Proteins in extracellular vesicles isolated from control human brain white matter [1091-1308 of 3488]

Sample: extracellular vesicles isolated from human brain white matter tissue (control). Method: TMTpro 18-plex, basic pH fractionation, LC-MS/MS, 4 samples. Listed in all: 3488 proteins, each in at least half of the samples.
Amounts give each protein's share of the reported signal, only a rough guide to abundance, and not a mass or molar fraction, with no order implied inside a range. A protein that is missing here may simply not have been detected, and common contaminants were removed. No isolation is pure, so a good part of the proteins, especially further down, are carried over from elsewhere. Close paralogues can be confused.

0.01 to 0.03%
{"gene": "A0A0J9YY99", "protein name": "Ig-like domain-containing protein", "known location": ""}
{"gene": "ABHD10", "protein name": "Palmitoyl-protein thioesterase ABHD10, mitochondrial", "known location": "mitochondrion"}
{"gene": "ABHD14A-ACY1", "protein name": "N-acyl-L-amino-acid amidohydrolase", "known location": ""}
{"gene": "ABLIM1", "protein name": "Actin-binding LIM protein 1", "known location": ""}
{"gene": "ACAA1", "protein name": "3-ketoacyl-CoA thiolase, peroxisomal", "known location": "peroxisome"}
{"gene": "ACADM", "protein name": "Medium-chain specific acyl-CoA dehydrogenase, mitochondrial", "known location": ""}
{"gene": "ACOT9", "protein name": "Acyl-coenzyme A thioesterase 9, mitochondrial", "known location": "mitochondrion"}
{"gene": "ACTR10", "protein name": "Actin-related protein 10", "known location": "cytoplasm and cytoskeleton"}
{"gene": "ACYP1", "protein name": "Acylphosphatase", "known location": ""}
{"gene": "AGT", "protein name": "Angiotensinogen", "known location": "secreted"}
{"gene": "AP1M1", "protein name": "AP-1 complex subunit mu-1", "known location": ""}
{"gene": "AP3M2", "protein name": "AP-3 complex subunit mu-2", "known location": "Golgi and cytoplasmic vesicle membrane"}
{"gene": "APMAP", "protein name": "Adipocyte plasma membrane-associated protein", "known location": "membrane"}
{"gene": "ARL6IP5", "protein name": "PRA1 family protein 3", "known location": "endoplasmic reticulum and cell membrane"}
{"gene": "ATG7", "protein name": "Ubiquitin-like modifier-activating enzyme ATG7", "known location": "cytoplasm and preautophagosomal structure"}
{"gene": "ATL1", "protein name": "Atlastin-1", "known location": "endoplasmic reticulum and Golgi"}
{"gene": "ATP1B3", "protein name": "Sodium/potassium-transporting ATPase subunit beta-3", "known location": "apical cell membrane and basolateral cell membrane"}
{"gene": "ATP6V1F", "protein name": "V-type proton ATPase subunit F", "known location": "cytoplasmic vesicle and secretory vesicle"}
{"gene": "C11orf54", "protein name": "Ester hydrolase C11orf54", "known location": "nucleus and cytoplasm"}
{"gene": "C1QBP", "protein name": "Complement component 1 Q subcomponent-binding protein, mitochondrial", "known location": "mitochondrion and nucleus"}
{"gene": "CARNS1", "protein name": "Carnosine synthase 1", "known location": ""}
{"gene": "CAST", "protein name": "Calpain inhibitor", "known location": ""}
{"gene": "CD151", "protein name": "Tetraspanin", "known location": ""}
{"gene": "CMAS", "protein name": "N-acylneuraminate cytidylyltransferase", "known location": "nucleus"}
{"gene": "CMBL", "protein name": "Carboxymethylenebutenolidase homolog", "known location": "cytoplasm and cytosol"}
{"gene": "CNRIP1", "protein name": "CB1 cannabinoid receptor-interacting protein 1", "known location": ""}
{"gene": "CNTN4", "protein name": "Contactin-4", "known location": "cell membrane and secreted"}
{"gene": "COL4A2", "protein name": "Collagen alpha-2(IV) chain", "known location": "secreted and extracellular space"}
{"gene": "COL6A3", "protein name": "Collagen alpha-3(VI) chain", "known location": "secreted and extracellular space"}
{"gene": "COMT", "protein name": "Catechol O-methyltransferase", "known location": "cytoplasm and cell membrane"}
{"gene": "COPS2", "protein name": "COP9 signalosome complex subunit 2", "known location": "cytoplasm and nucleus"}
{"gene": "COPS5", "protein name": "COP9 signalosome complex subunit 5", "known location": "cytoplasm and cytosol"}
{"gene": "CORO1B", "protein name": "Coronin-1B", "known location": "cytoplasm and cytoskeleton"}
{"gene": "COX5A", "protein name": "Cytochrome c oxidase polypeptide Va", "known location": ""}
{"gene": "CPNE1", "protein name": "Copine-1", "known location": ""}
{"gene": "CPNE2", "protein name": "Copine-2", "known location": "cytoplasm and nucleus"}
{"gene": "CPT1A", "protein name": "Carnitine O-palmitoyltransferase 1, liver isoform", "known location": "mitochondrion"}
{"gene": "CTSB", "protein name": "Cathepsin B", "known location": "lysosome and melanosome"}
{"gene": "CTTN", "protein name": "Src substrate cortactin", "known location": "cytoplasm and cytoskeleton"}
{"gene": "CUL1", "protein name": "Cullin-1", "known location": ""}
{"gene": "CUL4B", "protein name": "Cullin-4B", "known location": ""}
{"gene": "DAZAP1", "protein name": "DAZ-associated protein 1", "known location": "cytoplasm and nucleus"}
{"gene": "DBN1", "protein name": "Drebrin", "known location": "cytoplasm and cell projection"}
{"gene": "DBNL", "protein name": "Drebrin-like protein", "known location": "cytoplasm and cytoskeleton"}
{"gene": "DCLK2", "protein name": "Serine/threonine-protein kinase DCLK2", "known location": ""}
{"gene": "DDX1", "protein name": "ATP-dependent RNA helicase DDX1", "known location": ""}
{"gene": "DDX17", "protein name": "RNA helicase", "known location": ""}
{"gene": "DDX39B", "protein name": "Spliceosome RNA helicase DDX39B", "known location": "nucleus and cytoplasm"}
{"gene": "DMTN", "protein name": "Dematin", "known location": "cytoplasm and cytosol"}
{"gene": "DTNA", "protein name": "Dystrobrevin alpha", "known location": "cytoplasm and synapse"}
{"gene": "DUSP3", "protein name": "Dual specificity protein phosphatase 3", "known location": "nucleus and cytoplasm"}
{"gene": "DYNC1I1", "protein name": "Cytoplasmic dynein 1 intermediate chain 1", "known location": ""}
{"gene": "DYNC1LI2", "protein name": "Cytoplasmic dynein 1 light intermediate chain 2", "known location": "cytoplasm and cytoskeleton"}
{"gene": "DYNLL2", "protein name": "Dynein light chain 2, cytoplasmic", "known location": "cytoplasm and cytoskeleton"}
{"gene": "EGFR", "protein name": "Epidermal growth factor receptor", "known location": "cell membrane and endoplasmic reticulum"}
{"gene": "EHD1", "protein name": "EH domain-containing protein 1", "known location": ""}
{"gene": "EIF2S3", "protein name": "Eukaryotic translation initiation factor 2 subunit 3", "known location": "cytoplasm and cytosol"}
{"gene": "EPHX2", "protein name": "Bifunctional epoxide hydrolase 2", "known location": ""}
{"gene": "EPS15L1", "protein name": "Epidermal growth factor receptor substrate 15-like 1", "known location": ""}
{"gene": "ETFDH", "protein name": "Electron transfer flavoprotein-ubiquinone oxidoreductase, mitochondrial", "known location": "mitochondrion"}
{"gene": "FAH", "protein name": "Fumarylacetoacetase", "known location": ""}
{"gene": "FDPS", "protein name": "Farnesyl pyrophosphate synthase", "known location": "cytoplasm"}
{"gene": "FOLR2", "protein name": "Folate receptor beta", "known location": "cell membrane and secreted"}
{"gene": "FRRS1L", "protein name": "DOMON domain-containing protein FRRS1L", "known location": "cell membrane and synapse"}
{"gene": "FUBP1", "protein name": "Far upstream element-binding protein 1", "known location": "nucleus"}
{"gene": "GABBR1", "protein name": "Gamma-aminobutyric acid type B receptor subunit 1", "known location": "cell membrane and postsynaptic cell membrane"}
{"gene": "GFRA2", "protein name": "GDNF family receptor alpha-2", "known location": "cell membrane"}
{"gene": "GGCT", "protein name": "Gamma-glutamylcyclotransferase", "known location": ""}
{"gene": "GLS", "protein name": "Glutaminase kidney isoform, mitochondrial", "known location": "mitochondrion and cytoplasm"}
{"gene": "GMPPB", "protein name": "Mannose-1-phosphate guanylyltransferase catalytic subunit beta", "known location": "cytoplasm"}
{"gene": "GMPR2", "protein name": "GMP reductase", "known location": ""}
{"gene": "GNA11", "protein name": "Guanine nucleotide-binding protein subunit alpha-11", "known location": "cell membrane and cytoplasm"}
{"gene": "GNG4", "protein name": "Guanine nucleotide-binding protein G(I)/G(S)/G(O) subunit gamma-4", "known location": "cell membrane"}
{"gene": "GPC1", "protein name": "Glypican-1", "known location": "cell membrane and endosome"}
{"gene": "GPHN", "protein name": "Gephyrin", "known location": "postsynaptic cell membrane and cell membrane"}
{"gene": "GPR37L1", "protein name": "G-protein coupled receptor 37-like 1", "known location": "cell membrane and cell projection"}
{"gene": "GRM2", "protein name": "Metabotropic glutamate receptor 2", "known location": ""}
{"gene": "HEBP2", "protein name": "Heme-binding protein 2", "known location": "cytoplasm and mitochondrion"}
{"gene": "HGS", "protein name": "Hepatocyte growth factor-regulated tyrosine kinase substrate", "known location": ""}
{"gene": "HIP1", "protein name": "Huntingtin-interacting protein 1", "known location": "cytoplasm and nucleus"}
{"gene": "HLA-C", "protein name": "HLA class I histocompatibility antigen, C alpha chain", "known location": "cell membrane and endoplasmic reticulum"}
{"gene": "HNRNPC", "protein name": "Heterogeneous nuclear ribonucleoproteins C1/C2", "known location": ""}
{"gene": "HNRNPU", "protein name": "Heterogeneous nuclear ribonucleoprotein U", "known location": ""}
{"gene": "HOMER1", "protein name": "Homer protein homolog 1", "known location": "cytoplasm and postsynaptic density"}
{"gene": "HTRA1", "protein name": "Serine protease HTRA1", "known location": "cell membrane and secreted"}
{"gene": "IAH1", "protein name": "Isoamyl acetate-hydrolyzing esterase 1 homolog", "known location": ""}
{"gene": "IGHV3-7", "protein name": "Immunoglobulin heavy variable 3-7", "known location": "secreted and cell membrane"}
{"gene": "IGHV4-34", "protein name": "Immunoglobulin heavy variable 4-34", "known location": "secreted and cell membrane"}
{"gene": "IGSF1", "protein name": "Immunoglobulin superfamily member 1", "known location": "membrane and secreted"}
{"gene": "IRGQ", "protein name": "Immunity-related GTPase family Q protein", "known location": "lysosome and cytoplasmic vesicle"}
{"gene": "IST1", "protein name": "IST1 homolog", "known location": ""}
{"gene": "ISYNA1", "protein name": "Inositol-3-phosphate synthase 1", "known location": "cytoplasm"}
{"gene": "ITGA3", "protein name": "Integrin alpha-3", "known location": "cell membrane and cell projection"}
{"gene": "ITIH4", "protein name": "ITIH4 protein", "known location": ""}
{"gene": "KIAA1549L", "protein name": "UPF0606 protein KIAA1549L", "known location": ""}
{"gene": "KTN1", "protein name": "Kinectin", "known location": "endoplasmic reticulum"}
{"gene": "LAMA5", "protein name": "Laminin subunit alpha-5", "known location": "secreted and extracellular space"}
{"gene": "LAMP2", "protein name": "Lysosome-associated membrane glycoprotein 2", "known location": "lysosome and endosome membrane"}
{"gene": "LGALSL", "protein name": "Galectin-related protein", "known location": ""}
{"gene": "LINGO1", "protein name": "Leucine-rich repeat and immunoglobulin-like domain-containing nogo receptor-interacting protein 1", "known location": "cell membrane"}
{"gene": "LLGL1", "protein name": "Lethal(2) giant larvae protein homolog 1", "known location": "early endosome membrane and Golgi"}
{"gene": "LZTFL1", "protein name": "Leucine zipper transcription factor-like protein 1", "known location": "cytoplasm"}
{"gene": "M6PR", "protein name": "Cation-dependent mannose-6-phosphate receptor", "known location": "lysosome"}
{"gene": "MAN2C1", "protein name": "Alpha-mannosidase 2C1", "known location": "cytoplasm"}
{"gene": "MELTF", "protein name": "Melanotransferrin", "known location": "cell membrane"}
{"gene": "METAP2", "protein name": "Methionine aminopeptidase 2", "known location": ""}
{"gene": "METTL7A", "protein name": "Methyltransferase-like protein 7A", "known location": ""}
{"gene": "MGLL", "protein name": "Monoglyceride lipase", "known location": "cytoplasm and cytosol"}
{"gene": "MGST3", "protein name": "Glutathione S-transferase 3, mitochondrial", "known location": "mitochondrion"}
{"gene": "MINK1", "protein name": "Misshapen-like kinase 1", "known location": "cytoplasm and postsynaptic density"}
{"gene": "MPST", "protein name": "3-mercaptopyruvate sulfurtransferase", "known location": "cytoplasm and mitochondrion"}
{"gene": "NAE1", "protein name": "NEDD8-activating enzyme E1 regulatory subunit", "known location": "cell membrane"}
{"gene": "NAMPT", "protein name": "Nicotinamide phosphoribosyltransferase", "known location": "nucleus and cytoplasm"}
{"gene": "NDUFS2", "protein name": "NADH dehydrogenase [ubiquinone] iron-sulfur protein 2, mitochondrial", "known location": "mitochondrion"}
{"gene": "NECAB1", "protein name": "N-terminal EF-hand calcium-binding protein 1", "known location": "cytoplasm"}
{"gene": "NECTIN2", "protein name": "Nectin-2", "known location": "cell membrane"}
{"gene": "NIT1", "protein name": "Deaminated glutathione amidase", "known location": "mitochondrion and cytoplasm"}
{"gene": "NQO1", "protein name": "NAD(P)H dehydrogenase [quinone] 1", "known location": ""}
{"gene": "NUDC", "protein name": "Nuclear migration protein nudC", "known location": "cytoplasm and cytoskeleton"}
{"gene": "OGA", "protein name": "Protein O-GlcNAcase", "known location": "nucleus and cytoplasm"}
{"gene": "PACS1", "protein name": "Phosphofurin acidic cluster sorting protein 1", "known location": "Golgi"}
{"gene": "PAFAH1B3", "protein name": "Platelet-activating factor acetylhydrolase IB subunit alpha1", "known location": "cytoplasm"}
{"gene": "PARP1", "protein name": "Poly [ADP-ribose] polymerase 1", "known location": "chromosome and nucleus"}
{"gene": "PCCA", "protein name": "Propionyl-CoA carboxylase alpha chain, mitochondrial", "known location": "mitochondrion"}
{"gene": "PCCB", "protein name": "Propionyl-CoA carboxylase beta chain, mitochondrial", "known location": "mitochondrion"}
{"gene": "PCP4", "protein name": "Calmodulin regulator protein PCP4", "known location": ""}
{"gene": "PDE1A", "protein name": "Dual specificity calcium/calmodulin-dependent 3',5'-cyclic nucleotide phosphodiesterase 1A", "known location": ""}
{"gene": "PECAM1", "protein name": "Platelet endothelial cell adhesion molecule", "known location": "cell membrane and membrane raft"}
{"gene": "PFDN1", "protein name": "Prefoldin subunit 1", "known location": ""}
{"gene": "PHF24", "protein name": "PHD finger protein 24", "known location": ""}
{"gene": "PHYHIP", "protein name": "Phytanoyl-CoA hydroxylase-interacting protein", "known location": ""}
{"gene": "PITPNB", "protein name": "Phosphatidylinositol transfer protein beta isoform", "known location": "Golgi and endoplasmic reticulum"}
{"gene": "PLPBP", "protein name": "Pyridoxal phosphate homeostasis protein", "known location": ""}
{"gene": "POTEI", "protein name": "POTE ankyrin domain family member I", "known location": ""}
{"gene": "PPM1H", "protein name": "Protein phosphatase 1H", "known location": "nucleus and cytoplasm"}
{"gene": "PPME1", "protein name": "Protein phosphatase methylesterase 1", "known location": ""}
{"gene": "PPP2R2A", "protein name": "Serine/threonine-protein phosphatase 2A 55 kDa regulatory subunit B alpha isoform", "known location": ""}
{"gene": "PPP3CB", "protein name": "Serine/threonine-protein phosphatase 2B catalytic subunit beta isoform", "known location": "cytoplasm"}
{"gene": "PRKDC", "protein name": "DNA-dependent protein kinase catalytic subunit", "known location": "nucleus and nucleolus"}
{"gene": "PSMB2", "protein name": "Proteasome subunit beta type-2", "known location": "cytoplasm and nucleus"}
{"gene": "PSMB5", "protein name": "Proteasome subunit beta type-5", "known location": "cytoplasm and nucleus"}
{"gene": "PSMB6", "protein name": "Proteasome subunit beta type-6", "known location": "cytoplasm and nucleus"}
{"gene": "PSMC1", "protein name": "26S proteasome regulatory subunit 4", "known location": "cytoplasm and nucleus"}
{"gene": "PSMC3", "protein name": "26S proteasome regulatory subunit 6A", "known location": "cytoplasm and nucleus"}
{"gene": "PSMD12", "protein name": "26S proteasome non-ATPase regulatory subunit 12", "known location": ""}
{"gene": "PSMD13", "protein name": "26S proteasome non-ATPase regulatory subunit 13", "known location": ""}
{"gene": "PSMD4", "protein name": "26S proteasome non-ATPase regulatory subunit 4", "known location": ""}
{"gene": "PSME1", "protein name": "Proteasome activator complex subunit 1", "known location": ""}
{"gene": "PTPRA", "protein name": "Receptor-type tyrosine-protein phosphatase alpha", "known location": "cell membrane and cell junction"}
{"gene": "PVR", "protein name": "Poliovirus receptor", "known location": ""}
{"gene": "QPRT", "protein name": "Nicotinate-nucleotide pyrophosphorylase [carboxylating]", "known location": ""}
{"gene": "RAB27B", "protein name": "Ras-related protein Rab-27B", "known location": "membrane and late endosome"}
{"gene": "RAB4A", "protein name": "Ras-related protein Rab-4A", "known location": "membrane and cytoplasm"}
{"gene": "RAB8B", "protein name": "Ras-related protein Rab-8B", "known location": "cell membrane and cytoplasmic vesicle"}
{"gene": "RABGGTA", "protein name": "Geranylgeranyl transferase type-2 subunit alpha", "known location": ""}
{"gene": "RAC2", "protein name": "Ras-related C3 botulinum toxin substrate 2", "known location": "cytoplasm"}
{"gene": "RANGAP1", "protein name": "Ran GTPase-activating protein 1", "known location": "cytoplasm and nucleus"}
{"gene": "RAP2B", "protein name": "Ras-related protein Rap-2b", "known location": "recycling endosome membrane"}
{"gene": "RBMX", "protein name": "RNA-binding motif protein, X chromosome", "known location": ""}
{"gene": "RBP1", "protein name": "Retinol-binding protein 1", "known location": "cytoplasm and lipid droplet"}
{"gene": "RDH14", "protein name": "Retinol dehydrogenase 14", "known location": ""}
{"gene": "REEP5", "protein name": "Receptor expression-enhancing protein 5", "known location": "endoplasmic reticulum and sarcoplasmic reticulum membrane"}
{"gene": "RFTN1", "protein name": "Raftlin", "known location": "cell membrane and cytoplasm"}
{"gene": "RO60", "protein name": "RNA-binding protein RO60", "known location": "cytoplasm"}
{"gene": "RPH3A", "protein name": "Rabphilin-3A", "known location": ""}
{"gene": "RPL23", "protein name": "Large ribosomal subunit protein uL14", "known location": "cytoplasm"}
{"gene": "RPS10-NUDT3", "protein name": "RPS10-NUDT3 readthrough", "known location": ""}
{"gene": "RPS11", "protein name": "Small ribosomal subunit protein uS17", "known location": "cytoplasm and nucleus"}
{"gene": "RPS12", "protein name": "Small ribosomal subunit protein eS12", "known location": "cytoplasm and nucleus"}
{"gene": "RPS19", "protein name": "Small ribosomal subunit protein eS19", "known location": "cytoplasm and nucleus"}
{"gene": "RSU1", "protein name": "Ras suppressor protein 1", "known location": ""}
{"gene": "RUVBL2", "protein name": "RuvB-like 2", "known location": "nucleus and nucleoplasm"}
{"gene": "S100A1", "protein name": "Protein S100-A1", "known location": "cytoplasm and sarcoplasmic reticulum"}
{"gene": "S100A6", "protein name": "Protein S100-A6", "known location": "nucleus and cytoplasm"}
{"gene": "S100A8", "protein name": "Protein S100-A8", "known location": "secreted and cytoplasm"}
{"gene": "SBF1", "protein name": "Myotubularin-related protein 5", "known location": "cytoplasm and perinuclear region"}
{"gene": "SCAMP1", "protein name": "Secretory carrier-associated membrane protein", "known location": ""}
{"gene": "SCP2", "protein name": "Sterol carrier protein 2", "known location": "peroxisome and cytoplasm"}
{"gene": "SERPINA3", "protein name": "Alpha-1-antichymotrypsin", "known location": "secreted"}
{"gene": "SFXN1", "protein name": "Sideroflexin-1", "known location": "mitochondrion"}
{"gene": "SFXN3", "protein name": "Sidoreflexin", "known location": ""}
{"gene": "SH3GL3", "protein name": "Endophilin-A3", "known location": "cytoplasm and early endosome membrane"}
{"gene": "SHTN1", "protein name": "Shootin-1", "known location": "perikaryon and cell projection"}
{"gene": "SLC1A4", "protein name": "Neutral amino acid transporter A", "known location": "membrane and melanosome"}
{"gene": "SLC25A22", "protein name": "Mitochondrial glutamate carrier 1", "known location": "mitochondrion"}
{"gene": "SLC6A17", "protein name": "Sodium-dependent neutral amino acid transporter SLC6A17", "known location": "cytoplasmic vesicle and secretory vesicle"}
{"gene": "SLC7A5", "protein name": "Large neutral amino acids transporter small subunit 1", "known location": "apical cell membrane and cell membrane"}
{"gene": "SNX12", "protein name": "Sorting nexin-12", "known location": ""}
{"gene": "SNX6", "protein name": "Sorting nexin-6", "known location": "early endosome and early endosome membrane"}
{"gene": "SORL1", "protein name": "Sortilin-related receptor", "known location": "Golgi and endosome membrane"}
{"gene": "SPARCL1", "protein name": "SPARC-like protein 1", "known location": "secreted and extracellular space"}
{"gene": "SUB1", "protein name": "Activated RNA polymerase II transcriptional coactivator p15", "known location": "nucleus"}
{"gene": "SUGT1", "protein name": "Protein SGT1 homolog", "known location": "cytoplasm and nucleus"}
{"gene": "SULT4A1", "protein name": "Sulfotransferase 4A1", "known location": "cytoplasm"}
{"gene": "SYN3", "protein name": "Synapsin-3", "known location": "cytoplasmic vesicle and secretory vesicle"}
{"gene": "SYNE2", "protein name": "Nesprin-2", "known location": ""}
{"gene": "TEP1", "protein name": "Telomerase protein component 1", "known location": "nucleus and chromosome"}
{"gene": "TFG", "protein name": "Protein TFG", "known location": "endoplasmic reticulum"}
{"gene": "TFRC", "protein name": "Transferrin receptor protein 1", "known location": "cell membrane and melanosome"}
{"gene": "TJP2", "protein name": "Tight junction protein 2", "known location": "cell junction and adherens junction"}
{"gene": "TMEM30A", "protein name": "Cell cycle control protein 50A", "known location": "membrane and cell membrane"}
{"gene": "TNPO1", "protein name": "Transportin-1", "known location": "cytoplasm and nucleus"}
{"gene": "TRAP1", "protein name": "Heat shock protein 75 kDa, mitochondrial", "known location": "mitochondrion"}
{"gene": "TRNT1", "protein name": "CCA tRNA nucleotidyltransferase 1, mitochondrial", "known location": "mitochondrion and cytoplasm"}
{"gene": "TSNAX", "protein name": "Translin-associated protein X", "known location": "cytoplasm and perinuclear region"}
{"gene": "TST", "protein name": "Thiosulfate sulfurtransferase", "known location": "mitochondrion"}
{"gene": "TTYH3", "protein name": "Protein tweety homolog 3", "known location": "cell membrane"}
{"gene": "TUBA1C", "protein name": "Tubulin alpha-1C chain", "known location": ""}
{"gene": "TUBB2B", "protein name": "Tubulin beta-2B chain", "known location": "cytoplasm and cytoskeleton"}
{"gene": "TXNDC17", "protein name": "Thioredoxin domain-containing protein 17", "known location": "cytoplasm"}
{"gene": "TXNRD1", "protein name": "Thioredoxin-disulfide reductase", "known location": ""}
{"gene": "UBA6", "protein name": "Ubiquitin-like modifier-activating enzyme 6", "known location": ""}
{"gene": "UBL3", "protein name": "Ubiquitin-like protein 3", "known location": "cell membrane"}
{"gene": "USP5", "protein name": "Ubiquitin carboxyl-terminal hydrolase 5", "known location": "cytoplasm and stress granule"}
{"gene": "VAT1L", "protein name": "Synaptic vesicle membrane protein VAT-1 homolog-like", "known location": ""}
{"gene": "XPO1", "protein name": "Exportin-1", "known location": ""}
{"gene": "XRCC5", "protein name": "X-ray repair cross-complementing protein 5", "known location": "nucleus and nucleolus"}
{"gene": "ZC2HC1A", "protein name": "Zinc finger C2HC domain-containing protein 1A", "known location": ""}